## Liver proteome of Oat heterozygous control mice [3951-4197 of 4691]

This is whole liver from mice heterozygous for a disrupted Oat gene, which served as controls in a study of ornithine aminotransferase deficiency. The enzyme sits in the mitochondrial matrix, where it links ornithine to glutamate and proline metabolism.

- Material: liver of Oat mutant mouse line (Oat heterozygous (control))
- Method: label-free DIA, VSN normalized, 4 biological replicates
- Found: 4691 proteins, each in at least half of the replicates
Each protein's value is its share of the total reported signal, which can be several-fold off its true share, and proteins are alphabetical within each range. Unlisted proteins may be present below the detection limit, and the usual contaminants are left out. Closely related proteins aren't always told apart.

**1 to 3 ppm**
2310061I04Rik; Acot9; Adgre5; Agap3; Akr1c12; Aldh3b1; Alg6; Alpl; Anapc1; Angptl6; Anks1a; Ano6; Arhgap18; Arhgef11; Arhgef16; Arid1b; Armh3; Arsg.
Atp2b2; Bcat2; Becn1; Bet1; Bloc1s3; Bod1l; Brap; Cask; Cbx5; Cdk13; Cep170b; Chchd1; Chkb; Ciao1; Ciao3; Commd1; Commd5; Cpn2.
Cpt1b; Ctif; Cyp2c67; Dbr1; Dcn; Ddhd2; Ddx18; Ddx20; Ddx50; Dip2b; Dlg3; Dmxl1; Dnajc16; Dnajc2; Dnase2; Dohh; Dysf; Ebna1bp2.
Edc3; Ehbp1; Eln; Emg1; Epb41l1; Epb41l4b; Ephb3; Exoc1; Exoc2; Exosc10; Fam20c; Fam50a; Fgr; Fn3krp; Ftsj3; Ganc; Gdpgp1; Gemin5.
Glrx2; Gm2a; Gosr1; Gramd2b; Gspt2; Gtf2f2; Gtpbp8; Hdac2; Heatr5b; Hgfac; Hnf4a; Hook1; Hsdl1; Ice2; Ifit2; Ighv1-18; Ilkap; Ipo8.
Iqsec1; Irf2bp1; Isy1; Jpt2; Kidins220; Kif13a; Klf13; Klhl25; Kpna1; Krt19; Lamtor2; Larp7; Las1l; Lgals2; Limd1; Lipe; Lnpk; Lsg1.
Lsm2; Ltf; Lxn; Magi3; Map3k7; Map7; Map7d1; Masp2; Meak7; Med1; Metap1d; Mettl2; Mfsd3; Mgam; Mib1; Mical3; Micu2; Mmaa.
Mob1b; Mrps11; Mtmr6; Mtr; Mycbp; Myo1g; Myorg; N4bp2; Nab2; Ncoa2; Nde1; Nelfb; Nop9; Nt5dc2; Ntmt1; Oga; Ogfod3; Oxnad1.
Pard3; Pcmtd2; Pelp1; Pfkp; Pik3c3; Pik3r1; Pip4k2a; Pitpnm2; Pla2g6; Pnpla6; Pofut2; Pold1; Polr2g; Pomt1; Pou2f1; Ppp1r12b; Ppp2r5c; Prelp.
Prkaa2; Prkdc; Prodh; Psme3ip1; Ptgfrn; Pus10; Q9CYI0 (Protein Njmu-R1); Qki; Qsox1; Rad50; Ralgapb; Rap1gap; Rbbp5; Rbm27; Rbm6; Relch; Rfx5; Rilpl1.
Riox2; Rnf14; Rnf2; Rpf2; Rsrc2; RtcA; Samd9l; Scaf11; Sccpdh; Scrib; Sec61a2; Sema4a; Serpina11; Sh3bgrl2; Sh3bp2; Slc22a1; Slc25a23; Slc35c1.
Slc35e1; Slc3a2; Slc40a1; Slc7a5; Slc9a6; Snrpb2; Sntb2; Snx7; Spns1; Srbd1; Srek1; Stk16; Stk24; Stk26; Stk39; Swap70; Taf15; Tagln.
Tex264; Tigar; Tmem177; Tmem86b; Tnc; Tp53bp1; Tpst1; Trafd1; Trio; Trmt1l; Tsc1; Tsc22d1; Twf2; Ube2m; Ube2r2; Ubr1; Ubr5; Uqcc1.
Usp30; Usp34; Utp14a; Vipas39; Virma; Vwf; Was; Wdtc1; Xab2; Xpo4; Yes1; Zfpl1; Znfx1.